Os10g0578000, Os10g0578000 protein in Oryza sativa [A0A0P0XXM1]

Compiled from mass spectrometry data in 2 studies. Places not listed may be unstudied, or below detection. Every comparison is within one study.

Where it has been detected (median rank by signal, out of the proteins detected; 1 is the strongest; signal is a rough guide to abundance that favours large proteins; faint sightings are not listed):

leaf	#1000 of 7700 (2 studies, 820 to 1200)
seed	#2400 of 6000 (1 study)

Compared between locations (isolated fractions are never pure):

Oryza sativa; seed vs leaf: 2.3-fold lower (n=3)